Title: VIT_09s0002g03930 – RuBisCO large subunit-binding protein subunit beta, chloroplastic in Vitis vinifera

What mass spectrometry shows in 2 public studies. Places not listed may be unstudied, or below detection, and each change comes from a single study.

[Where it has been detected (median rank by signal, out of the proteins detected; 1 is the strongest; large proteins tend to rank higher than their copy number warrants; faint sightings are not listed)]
  leaf (Vitis vinifera with Grapevine red blotch virus) [no. 240 of 3000 (1 study)]
  leaf [no. 260 of 2900 (1 study)]
  young leaf (Vitis vinifera with Grapevine red blotch virus) [no. 260 of 2400 (1 study)]
  berry mesocarp [no. 250 of 1400 (1 study)]
  young leaf [no. 370 of 2400 (1 study)]
  leaf petiole (Vitis vinifera with Grapevine red blotch virus) [no. 1400 of 4000 (1 study)]
  leaf petiole [no. 1900 of 3900 (1 study)]

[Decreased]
  veraison vs pre-veraison — berry mesocarp of Niagara Rosada grapevine — 4.6-fold (n=3)
  post-veraison vs pre-veraison — berry mesocarp of Niagara Rosada grapevine — 5.4-fold (n=3)